Xenopus laevis fancg – FA complementation group G S homeolog

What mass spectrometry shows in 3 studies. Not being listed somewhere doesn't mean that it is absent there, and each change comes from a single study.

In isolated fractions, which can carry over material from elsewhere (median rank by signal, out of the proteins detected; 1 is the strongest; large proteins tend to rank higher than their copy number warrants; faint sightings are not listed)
- egg extract, chromatin  rank 90 of 1200 (1 study)

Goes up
- UV-C irradiated DNA vs untreated DNA [sperm chromatin re-isolated from Xenopus laevis egg extract]: 3.3× (n=4)
- UV-C (2000 J/m2) treated vs untreated sperm chromatin, both in mock-depleted extract [chromatin-bound proteins from sperm chromatin incubated in Xenopus laevis egg extract]: 1.8× (n=4)

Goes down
- Polk depletion vs mock depletion, on UV-C treated sperm chromatin [chromatin-bound proteins from sperm chromatin incubated in Xenopus laevis egg extract]: 12× (n=4)

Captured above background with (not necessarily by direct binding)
- SCAI-N antibody pull-down vs control IgG [antibody pull-downs from Xenopus laevis egg extract]: quantified only in SCAI-N (n=4)
- SCAI-C antibody pull-down vs control IgG [antibody pull-downs from Xenopus laevis egg extract]: quantified only in SCAI-C (n=4)
- DNA beads vs control [DNA-bead pull-downs from Xenopus laevis egg extract]: quantified only in DNA (n=4)